**Plasmodium falciparum PF3D7_1405400, DNA mismatch repair protein, putative**

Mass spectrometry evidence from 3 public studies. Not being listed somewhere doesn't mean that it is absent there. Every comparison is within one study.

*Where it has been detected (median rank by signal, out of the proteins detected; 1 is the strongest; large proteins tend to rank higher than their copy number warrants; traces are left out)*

cultured cells — no. 2200 of 3800 (2 studies, 2000 to 2400)
gametocytes — no. 2900 of 4300 (1 study)
asexual blood stage (Plasmodium falciparum with Homo sapiens) — no. 3800 of 5900 (1 study)

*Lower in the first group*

Plasmodium falciparum IGP2 gametocytes in cultured human red blood cells | DPL deletion vs wild type, day 9 | 1.9x (n=4)
Plasmodium falciparum IGP2 gametocytes in cultured human red blood cells | DPL deletion vs wild type, day 12 | 1.7x (n=4)